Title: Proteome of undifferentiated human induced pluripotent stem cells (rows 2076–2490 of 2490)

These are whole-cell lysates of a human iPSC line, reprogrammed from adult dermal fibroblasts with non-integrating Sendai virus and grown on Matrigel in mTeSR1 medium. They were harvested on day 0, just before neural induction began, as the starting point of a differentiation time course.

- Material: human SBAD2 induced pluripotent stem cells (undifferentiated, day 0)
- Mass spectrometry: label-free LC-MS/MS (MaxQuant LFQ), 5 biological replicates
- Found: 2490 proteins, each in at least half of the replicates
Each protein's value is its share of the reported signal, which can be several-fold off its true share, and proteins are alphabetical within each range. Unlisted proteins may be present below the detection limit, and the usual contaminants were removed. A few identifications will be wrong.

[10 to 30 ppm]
- Acetoacetyl-CoA synthetase (AACS)
- Protein AATF (AATF)
- ATP-binding cassette sub-family F member 2 (ABCF2)
- ATP-binding cassette sub-family F member 3 (ABCF3)
- 3-ketoacyl-CoA thiolase, peroxisomal (ACAA1)
- Isobutyryl-CoA dehydrogenase, mitochondrial (ACAD8)
- Cytoplasmic aconitate hydratase (ACO1)
- Gamma-adducin (ADD3)
- Adenosine kinase (ADK)
- Glycogen debranching enzyme (AGL)
- 1-acyl-sn-glycerol-3-phosphate acyltransferase epsilon (AGPAT5)
- AH receptor-interacting protein (AIP)
- A-kinase anchor protein 8 (AKAP8)
- Anaphase-promoting complex subunit 7 (ANAPC7)
- Ankyrin repeat and SAM domain-containing protein 1A (ANKS1A)
- AP-3 complex subunit sigma-1 (AP3S1)
- Rho guanine nucleotide exchange factor 2 (ARHGEF2)
- Damage-control phosphatase ARMT1 (ARMT1)
- ATPase family AAA domain-containing protein 3B (ATAD3B)
- Activating transcription factor 7-interacting protein 1 (ATF7IP)
- Ubiquitin-like-conjugating enzyme ATG3 (ATG3)
- V-type proton ATPase 116 kDa subunit a 1 (ATP6V0A1)
- V-type proton ATPase subunit d 1 (ATP6V0D1)
- V-type proton ATPase subunit H (ATP6V1H)
- Transcriptional regulator ATRX (ATRX)
- BAG family molecular chaperone regulator 2 (BAG2)
- Breakpoint cluster region protein (BCR)
- Nucleosome-remodeling factor subunit BPTF (BPTF)
- Bromodomain-containing protein 3 (BRD3)
- Protein BUD31 homolog (BUD31)
- Peripheral plasma membrane protein CASK (CASK)
- Coiled-coil domain-containing protein 25 (CCDC25)
- Translation initiation factor eIF2 assembly protein (CDC123)
- Parafibromin (CDC73)
- Borealin (CDCA8)
- Centromere protein H (CENPH)
- Ceramide transfer protein (CERT1)
- Craniofacial development protein 1 (CFDP1)
- Serine/threonine-protein kinase Chk1 (CHEK1)
- Chitinase domain-containing protein 1 (CHID1)
- Charged multivesicular body protein 1a (CHMP1A)
- Charged multivesicular body protein 5 (CHMP5)
- Calcineurin B homologous protein 1 (CHP1)
- Cytosolic iron-sulfur assembly component 2B (CIAO2B)
- CDGSH iron-sulfur domain-containing protein 1 (CISD1)
- CDGSH iron-sulfur domain-containing protein 2 (CISD2)
- ATP-dependent Clp protease proteolytic subunit, mitochondrial (CLPP)
- Clusterin (CLU)
- Procollagen galactosyltransferase 1 (COLGALT1)
- Oxygen-dependent coproporphyrinogen-III oxidase, mitochondrial (CPOX)
- Cyclic AMP-responsive element-binding protein 1 (CREB1)
- Cleavage stimulation factor subunit 3 (CSTF3)
- CTP synthase 2 (CTPS2)
- Cullin-2 (CUL2)
- Spliceosome-associated protein CWC27 homolog (CWC27)
- NADH-cytochrome b5 reductase 2 (CYB5R2)
- Aspartate--tRNA ligase, mitochondrial (DARS2)
- DDB1- and CUL4-associated factor 7 (DCAF7)
- Deoxycytidylate deaminase (DCTD)
- DCN1-like protein 5 (DCUN1D5)
- L-xylulose reductase (DCXR)
- Protein DDI1 homolog 2 (DDI2)
- ATP-dependent RNA helicase DDX3Y (DDX3Y)
- Probable ATP-dependent RNA helicase DDX41 (DDX41)
- Probable ATP-dependent RNA helicase DDX56 (DDX56)
- ATP-dependent RNA helicase DHX30 (DHX30)
- Disks large-associated protein 5 (DLGAP5)
- DnaJ homolog subfamily A member 3, mitochondrial (DNAJA3)
- DnaJ homolog subfamily C member 11 (DNAJC11)
- Mitochondrial import inner membrane translocase subunit TIM14 (DNAJC19)
- Deoxyribonuclease-2-alpha (DNASE2)
- Aspartyl aminopeptidase (DNPEP)
- Dr1-associated corepressor (DRAP1)
- Enhancer of mRNA-decapping protein 3 (EDC3)
- Translation initiation factor eIF2B subunit gamma (EIF2B3)
- Elongator complex protein 1 (ELP1)
- Protein 4.1 (EPB41)
- Epidermal growth factor receptor substrate 15-like 1 (EPS15L1)
- Receptor tyrosine-protein kinase erbB-2 (ERBB2)
- Endoplasmic reticulum-Golgi intermediate compartment protein 1 (ERGIC1)
- ESF1 homolog (ESF1)
- Exosome complex component 10 (EXOSC10)
- Exosome complex component RRP40 (EXOSC3)
- Fatty acid-binding protein, brain (FABP7)
- Acyl-CoA (8-3)-desaturase (FADS1)
- Oxaloacetate tautomerase FAHD2A, mitochondrial (FAHD2A/FAHD2B)
- Protein FAM118B (FAM118B)
- Protein FAM162A (FAM162A)
- FAST kinase domain-containing protein 2, mitochondrial (FASTKD2)
- F-box only protein 2 (FBXO2)
- Fibronectin type III and SPRY domain-containing protein 1 (FSD1)
- Ferritin heavy chain (FTH1)
- Alpha-ketoglutarate-dependent dioxygenase FTO (FTO)
- Lysosomal alpha-glucosidase (GAA)
- Glutaryl-CoA dehydrogenase, mitochondrial (GCDH)
- Golgi to ER traffic protein 4 homolog (GET4)
- Glutamine--fructose-6-phosphate aminotransferase [isomerizing] 2 (GFPT2)
- DNA replication complex GINS protein SLD5 (GINS4)
- ARF GTPase-activating protein GIT1 (GIT1)
- Glomulin (GLMN)
- Glutaredoxin-related protein 5, mitochondrial (GLRX5)
- Cytokine-like nuclear factor N-PAC (GLYR1)
- Mannose-1-phosphate guanylyltransferase catalytic subunit beta (GMPPB)
- Glucosamine 6-phosphate N-acetyltransferase (GNPNAT1)
- N-acetylglucosamine-6-sulfatase (GNS)
- Golgin subfamily A member 2 (GOLGA2)
- Golgin subfamily A member 7 (GOLGA7)
- Golgi integral membrane protein 4 (GOLIM4)
- G patch domain-containing protein 4 (GPATCH4)
- Gephyrin (GPHN)
- G-patch domain and KOW motifs-containing protein (GPKOW)
- Probable glutathione peroxidase 8 (GPX8)
- Eukaryotic peptide chain release factor GTP-binding subunit ERF3B (GSPT2)
- General transcription factor IIE subunit 1 (GTF2E1)
- General transcription factor 3C polypeptide 3 (GTF3C3)
- Protein HEXIM1 (HEXIM1)
- Protein Hikeshi (HIKESHI)
- Adenosine 5'-monophosphoramidase HINT2 (HINT2)
- Heme oxygenase 2 (HMOX2)
- Heterogeneous nuclear ribonucleoprotein L-like (HNRNPLL)
- 3-keto-steroid reductase/17-beta-hydroxysteroid dehydrogenase 7 (HSD17B7)
- Inactive hydroxysteroid dehydrogenase-like protein 1 (HSDL1)
- Putative heat shock protein HSP 90-beta 2 (HSP90AB2P)
- Heat shock 70 kDa protein 14 (HSPA14)
- Hsp70-binding protein 1 (HSPBP1)
- Insulin-degrading enzyme (IDE)
- Isocitrate dehydrogenase [NAD] subunit beta, mitochondrial (IDH3B)
- Intraflagellar transport protein 27 homolog (IFT27)
- Immunoglobulin-binding protein 1 (IGBP1)
- Insulin-like growth factor-binding protein 2 (IGFBP2)
- 2-hydroxyacyl-CoA lyase 2 (ILVBL)
- Inner centromere protein (INCENP)
- Importin-8 (IPO8)
- Ras GTPase-activating-like protein IQGAP2 (IQGAP2)
- Probable E3 ubiquitin-protein ligase IRF2BPL (IRF2BPL)
- Isochorismatase domain-containing protein 1 (ISOC1)
- Integrin beta-5 (ITGB5)
- Probable JmjC domain-containing histone demethylation protein 2C (JMJD1C)
- E3 ubiquitin-protein ligase KCMF1 (KCMF1)
- Kelch domain-containing protein 4 (KLHDC4)
- Kinetochore-associated protein 1 (KNTC1)
- Endoribonuclease LACTB2 (LACTB2)
- Ladinin-1 (LAD1)
- Laminin subunit gamma-1 (LAMC1)
- Lysosome-associated membrane glycoprotein 2 (LAMP2)
- Ragulator complex protein LAMTOR2 (LAMTOR2)
- Ragulator complex protein LAMTOR5 (LAMTOR5)
- Glutathione S-transferase LANCL1 (LANCL1)
- LEM domain-containing protein 2 (LEMD2)
- Inner nuclear membrane protein Man1 (LEMD3)
- Lipoma-preferred partner (LPP)
- Alpha-mannosidase 2 (MAN2A1)
- Lysosomal alpha-mannosidase (MAN2B1)
- Microtubule-associated protein 2 (MAP2)
- Microtubule-associated protein RP/EB family member 2 (MAPRE2)
- Mitochondrial antiviral-signaling protein (MAVS)
- Membrane-bound acylglycerophosphatidylinositol O-acyltransferase MBOAT7 (MBOAT7)
- Mapk-regulated corepressor-interacting protein 1 (MCRIP1)
- Mediator of DNA damage checkpoint protein 1 (MDC1)
- N(6)-adenosine-methyltransferase catalytic subunit METTL3 (METTL3)
- DNA mismatch repair protein Mlh1 (MLH1)
- Mannosyl-oligosaccharide glucosidase (MOGS)
- MORF4 family-associated protein 1 (MRFAP1)
- Large ribosomal subunit protein uL13m (MRPL13)
- Large ribosomal subunit protein bL28m (MRPL28)
- Large ribosomal subunit protein mL38 (MRPL38)
- Large ribosomal subunit protein mL39 (MRPL39)
- Large ribosomal subunit protein uL4m (MRPL4)
- Large ribosomal subunit protein mL44 (MRPL44)
- Large ribosomal subunit protein mL50 (MRPL50)
- Large ribosomal subunit protein mL62 (MRPL58)
- Large ribosomal subunit protein bL9m (MRPL9)
- Small ribosomal subunit protein uS14m (MRPS14)
- Small ribosomal subunit protein bS16m (MRPS16)
- Small ribosomal subunit protein uS17m (MRPS17)
- Small ribosomal subunit protein uS2m (MRPS2)
- Small ribosomal subunit protein mS23 (MRPS23)
- Small ribosomal subunit protein mS25 (MRPS25)
- Small ribosomal subunit protein mS26 (MRPS26)
- Small ribosomal subunit protein mS31 (MRPS31)
- Small ribosomal subunit protein mS35 (MRPS35)
- Small ribosomal subunit protein uS5m (MRPS5)
- Ribosome-recycling factor, mitochondrial (MRRF)
- Mitochondrial carrier homolog 1 (MTCH1)
- Myosin regulatory light polypeptide 9 (MYL9)
- H/ACA ribonucleoprotein complex non-core subunit NAF1 (NAF1)
- Nicastrin (NCSTN)
- Kinetochore protein NDC80 homolog (NDC80)
- Protein NDRG3 (NDRG3)
- NADH dehydrogenase [ubiquinone] 1 alpha subcomplex subunit 2 (NDUFA2)
- NADH dehydrogenase [ubiquinone] 1 alpha subcomplex subunit 3 (NDUFA3)
- NADH dehydrogenase [ubiquinone] 1 alpha subcomplex subunit 6 (NDUFA6)
- NADH dehydrogenase [ubiquinone] 1 alpha subcomplex subunit 7 (NDUFA7)
- NADH dehydrogenase [ubiquinone] 1 beta subcomplex subunit 9 (NDUFB9)
- NADH dehydrogenase [ubiquinone] iron-sulfur protein 5 (NDUFS5)
- NADH dehydrogenase [ubiquinone] iron-sulfur protein 8, mitochondrial (NDUFS8)
- Negative elongation factor C/D (NELFCD)
- Cysteine desulfurase (NFS1)
- Nuclear transcription factor Y subunit gamma (NFYC)
- Neuroguidin (NGDN)
- RNA-binding protein NOB1 (NOB1)
- Nucleolar complex protein 4 homolog (NOC4L)
- Nucleolar protein 10 (NOL10)
- U3 small nucleolar RNA-associated protein NOL7 (NOL7)
- Polynucleotide 5'-hydroxyl-kinase NOL9 (NOL9)
- NOP protein chaperone 1 (NOPCHAP1)
- Ribosyldihydronicotinamide dehydrogenase [quinone] (NQO2)
- Ribosome biogenesis protein NSA2 homolog (NSA2)
- Cytosolic purine 5'-nucleotidase (NT5C2)
- 5'-nucleotidase domain-containing protein 2 (NT5DC2)
- Cytosolic Fe-S cluster assembly factor NUBP2 (NUBP2)
- Diphosphoinositol polyphosphate phosphohydrolase 2 (NUDT4)
- Origin recognition complex subunit 3 (ORC3)
- Origin recognition complex subunit 4 (ORC4)
- ORM1-like protein 1 (ORMDL1/ORMDL2)
- Oxysterol-binding protein-related protein 8 (OSBPL8)
- Deubiquitinase OTUD6B (OTUD6B)
- Poly(A) polymerase alpha (PAPOLA)
- Partitioning defective 3 homolog (PARD3)
- Pyruvate carboxylase, mitochondrial (PC)
- Protein disulfide-isomerase A5 (PDIA5)
- PDZ and LIM domain protein 7 (PDLIM7)
- Sister chromatid cohesion protein PDS5 homolog B (PDS5B)
- Pyridoxal kinase (PDXK)
- Protein pelota homolog (PELO)
- Prefoldin subunit 4 (PFDN4)
- Polyhomeotic-like protein 1 (PHC1)
- Peptidyl-prolyl cis-trans isomerase NIMA-interacting 1 (PIN1)
- PIN2/TERF1-interacting telomerase inhibitor 1 (PINX1)
- Phosphatidylinositol transfer protein alpha isoform (PITPNA)
- Plakophilin-2 (PKP2)
- Plastin-1 (PLS1)
- Protein PML (PML)
- Bifunctional polynucleotide phosphatase/kinase (PNKP)
- Polymerase delta-interacting protein 2 (POLDIP2)
- DNA-directed RNA polymerases I and III subunit RPAC2 (POLR1D)
- DNA-directed RNA polymerase II subunit RPB7 (POLR2G)
- Suppressor of SWI4 1 homolog (PPAN)
- Peptidyl-prolyl cis-trans isomerase F, mitochondrial (PPIF)
- Peptidyl-prolyl cis-trans isomerase H (PPIH)
- Peptidyl-prolyl cis-trans isomerase-like 3 (PPIL3)
- Serine/threonine-protein phosphatase 4 regulatory subunit 3A (PPP4R3A)
- Peptidylprolyl isomerase domain and WD repeat-containing protein 1 (PPWD1)
- DNA primase large subunit (PRIM2)
- cAMP-dependent protein kinase type I-alpha regulatory subunit (PRKAR1A)
- Protein kinase C iota type (PRKCI)
- Serine/threonine-protein kinase PRP4 homolog (PRP4K)
- U4/U6 small nuclear ribonucleoprotein Prp3 (PRPF3)
- Ribose-phosphate pyrophosphokinase 2 (PRPS2)
- Peroxiredoxin-like 2A (PRXL2A)
- Proteasome activator complex subunit 4 (PSME4)
- Proteasome assembly chaperone 2 (PSMG2)
- Focal adhesion kinase 1 (PTK2)
- Protein tyrosine phosphatase type IVA 2 (PTP4A2)
- Tyrosine-protein phosphatase non-receptor type 1 (PTPN1)
- Tyrosine-protein phosphatase non-receptor type 23 (PTPN23)
- Pumilio homolog 3 (PUM3)
- Queuine tRNA-ribosyltransferase catalytic subunit 1 (QTRT1)
- Rab11 family-interacting protein 1 (RAB11FIP1)
- Ras-related protein Rab-3A (RAB3A)
- Ras-related protein Rab-3B (RAB3B)
- E3 ubiquitin-protein ligase RAD18 (RAD18)
- Ankycorbin (RAI14)
- RNA guanine-N7 methyltransferase activating subunit (RAMAC)
- RNA-binding protein 27 (RBM27)
- RNA-binding protein 42 (RBM42)
- Protein RER1 (RER1)
- GTP-binding protein Rheb (RHEB)
- Mitochondrial Rho GTPase 2 (RHOT2)
- Rho-associated protein kinase 1 (ROCK1)
- RNA polymerase II-associated protein 3 (RPAP3)
- Ribonuclease P protein subunit p30 (RPP30)
- Regulation of nuclear pre-mRNA domain-containing protein 1B (RPRD1B)
- Arginine/serine-rich coiled-coil protein 2 (RSRC2)
- Ras suppressor protein 1 (RSU1)
- Protein S100-A13 (S100A13)
- Protein SAAL1 (SAAL1)
- Histone deacetylase complex subunit SAP130 (SAP130)
- SAP30-binding protein (SAP30BP)
- Small COPII coat GTPase SAR1B (SAR1B)
- Ribosome maturation protein SBDS (SBDS)
- Splicing factor, arginine/serine-rich 19 (SCAF1)
- SR-related and CTD-associated factor 4 (SCAF4)
- Selenocysteine lyase (SCLY)
- Stromal cell-derived factor 2-like protein 1 (SDF2L1)
- 45 kDa calcium-binding protein (SDF4)
- Succinate dehydrogenase [ubiquinone] iron-sulfur subunit, mitochondrial (SDHB)
- Signal peptidase complex catalytic subunit SEC11A (SEC11A)
- Sentrin-specific protease 3 (SENP3)
- Septin-8 (SEPTIN8)
- Serpin B6 (SERPINB6)
- Endophilin-B2 (SH3GLB2)
- Sedoheptulokinase (SHPK)
- Mitochondrial glutamate carrier 1 (SLC25A22)
- ADP/ATP translocase 1 (SLC25A4)
- Sodium-coupled neutral amino acid symporter 1 (SLC38A1)
- Sodium-dependent multivitamin transporter (SLC5A6)
- Mothers against decapentaplegic homolog 4 (SMAD4)
- Survival motor neuron protein (SMN1)
- Sphingomyelin phosphodiesterase 4 (SMPD4)
- Sorting nexin-27 (SNX27)
- Transcription factor Sp3 (SP3)
- Kinetochore protein Spc25 (SPC25)
- Kunitz-type protease inhibitor 2 (SPINT2)
- Sequestosome-1 (SQSTM1)
- Signal recognition particle receptor subunit alpha (SRPRA)
- RNA polymerase II subunit A C-terminal domain phosphatase SSU72 (SSU72)
- Cohesin subunit SA-2 (STAG2)
- Serine/threonine-protein kinase 24 (STK24)
- Serine/threonine-protein kinase 4 (STK4)
- Stomatin (STOM)
- E3 ubiquitin-protein ligase CHIP (STUB1)
- SURP and G-patch domain-containing protein 2 (SUGP2)
- Inactive C-alpha-formylglycine-generating enzyme 2 (SUMF2)
- Transcription elongation factor SPT4 (SUPT4H1)
- TGF-beta-activated kinase 1 and MAP3K7-binding protein 1 (TAB1)
- Translational activator of cytochrome c oxidase 1 (TACO1)
- RISC-loading complex subunit TARBP2 (TARBP2)
- Deoxyribonuclease TATDN1 (TATDN1)
- Tax1-binding protein 3 (TAX1BP3)
- Tubulin-specific chaperone C (TBCC)
- Testin (TES)
- Dimethyladenosine transferase 1, mitochondrial (TFB1M)
- THO complex subunit 2 (THOC2)
- THO complex subunit 3 (THOC3)
- THO complex subunit 5 (THOC5)
- tRNA (guanine(6)-N(2))-methyltransferase THUMP3 (THUMPD3)
- Mitochondrial import inner membrane translocase subunit Tim23 (TIMM23)
- Triokinase/FMN cyclase (TKFC)
- Translation machinery-associated protein 16 (TMA16)
- Transmembrane emp24 domain-containing protein 4 (TMED4)
- Transmembrane protein 87A (TMEM87A)
- Transportin-2 (TNPO2)
- Target of EGR1 protein 1 (TOE1)
- Target of Myb1 membrane trafficking protein (TOM1)
- Mitochondrial import receptor subunit TOM7 homolog (TOMM7)
- Tumor protein D52 (TPD52)
- Targeting protein for Xklp2 (TPX2)
- TRAF-type zinc finger domain-containing protein 1 (TRAFD1)
- E3 ubiquitin-protein ligase TRIM33 (TRIM33)
- Cdc42-interacting protein 4 (TRIP10)
- tRNA (guanine(27)-N(2))-dimethyltransferase (TRMT1L)
- Thiosulfate:glutathione sulfurtransferase (TSTD1)
- Tetratricopeptide repeat protein 4 (TTC4)
- Tubulin gamma-1 chain (TUBG1/TUBG2)
- Ubiquitin-conjugating enzyme E2 G1 (UBE2G1)
- Ubiquitin conjugation factor E4 B (UBE4B)
- Ubiquitin domain-containing protein UBFD1 (UBFD1)
- Ubiquilin-2 (UBQLN2)
- E3 ubiquitin-protein ligase UBR5 (UBR5)
- Uridine-cytidine kinase 2 (UCK2)
- Ubiquitin recognition factor in ER-associated degradation protein 1 (UFD1)
- Protein unc-119 homolog B (UNC119B)
- Ubiquitin carboxyl-terminal hydrolase 11 (USP11)
- Ubiquitin carboxyl-terminal hydrolase 48 (USP48)
- U3 small nucleolar RNA-associated protein 15 homolog (UTP15)
- U3 small nucleolar RNA-associated protein 4 homolog (UTP4)
- Vesicle-associated membrane protein 2 (VAMP2)
- Vacuolar protein sorting-associated protein 4A (VPS4A)
- WD repeat-containing protein 3 (WDR3)
- Serine/threonine-protein kinase WNK1 (WNK1)
- Pre-mRNA-splicing factor SYF1 (XAB2)
- Synaptobrevin homolog YKT6 (YKT6)
- YTH domain-containing family protein 1 (YTHDF1)
- Zinc finger CCCH domain-containing protein 11A (ZC3H11A)
- Zinc finger C3HC-type protein 1 (ZC3HC1)
- CAAX prenyl protease 1 homolog (ZMPSTE24)
- Zinc finger protein 532 (ZNF532)

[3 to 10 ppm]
- ATP-binding cassette sub-family D member 3 (ABCD3)
- Adenylate kinase isoenzyme 6 (AK6)
- A-kinase anchor protein 1, mitochondrial (AKAP1)
- ADP-ribosylation factor 6 (ARF6)
- ADP-ribosylation factor GTPase-activating protein 1 (ARFGAP1)
- Rho guanine nucleotide exchange factor 1 (ARHGEF1)
- ADP-ribosylation factor-like protein 1 (ARL1)
- PRA1 family protein 3 (ARL6IP5)
- Copper chaperone for superoxide dismutase (CCS)
- Cyclin-dependent kinase 9 (CDK9)
- Cystathionine gamma-lyase (CTH)
- Dehydrogenase/reductase SDR family member 4 (DHRS4)
- Dual specificity protein phosphatase 3 (DUSP3)
- Enolase-phosphatase E1 (ENOPH1)
- GTPase Era, mitochondrial (ERAL1)
- Galactokinase (GALK1)
- Golgi-specific brefeldin A-resistance guanine nucleotide exchange factor 1 (GBF1)
- Gem-associated protein 6 (GEMIN6)
- Beta-galactosidase (GLB1)
- GTP-binding protein 10 (GTPBP10)
- 5'-deoxynucleotidase HDDC2 (HDDC2)
- Beta-hexosaminidase subunit alpha (HEXA)
- Immediate early response 3-interacting protein 1 (IER3IP1)
- Kelch-like ECH-associated protein 1 (KEAP1)
- Uncharacterized protein KIAA1614 (KIAA1614)
- Large subunit GTPase 1 homolog (LSG1)
- U6 snRNA-associated Sm-like protein LSm1 (LSM1)
- Multiple inositol polyphosphate phosphatase 1 (MINPP1)
- Large ribosomal subunit protein uL14m (MRPL14)
- Unconventional myosin-Ie (MYO1E)
- ADP-ribose pyrophosphatase, mitochondrial (NUDT9)
- Oxysterol-binding protein-related protein 10 (OSBPL10)
- Phosphatidylinositol 4-phosphate 3-kinase C2 domain-containing subunit alpha (PIK3C2A)
- DNA primase small subunit (PRIM1)
- Pseudouridine-5'-phosphatase (PUDP)
- RNA 3'-terminal phosphate cyclase-like protein (RCL1)
- Serine/threonine-protein kinase RIO2 (RIOK2)
- Probable ribosome biogenesis protein RLP24 (RSL24D1)
- Signal recognition particle 19 kDa protein (SRP19)
- Striatin (STRN)
- Nesprin-2 (SYNE2)
- Transcription initiation factor TFIID subunit 7 (TAF7)
- TBC1 domain family member 4 (TBC1D4)
- Transcription factor 7-like 1 (TCF7L1)
- TOX high mobility group box family member 4 (TOX4)
- Tetratricopeptide repeat protein 27 (TTC27)
- Protein YIPF5 (YIPF5)